## PA14_68640 (Retropepsin-like aspartic endopeptidase domain-containing protein) in Pseudomonas aeruginosa

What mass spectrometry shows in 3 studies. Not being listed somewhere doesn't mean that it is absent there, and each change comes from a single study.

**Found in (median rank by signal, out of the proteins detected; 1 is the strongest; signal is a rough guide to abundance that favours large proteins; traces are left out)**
cultured cells | #1900 of 3400 (2 studies, 1600 to 2200)

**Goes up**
Pseudomonas aeruginosa PA14 liquid cultures; 6 h vs 1 h of growth: 1.5-fold (n=4)
Pseudomonas aeruginosa PA14 liquid cultures; 10 h vs 1 h of growth: 1.7-fold (n=4)

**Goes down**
Pseudomonas aeruginosa UCBPP-PA14 cells in MOPS minimal medium; nutrient-replete growth vs 48 h nitrogen starvation: 3.4-fold (n=4)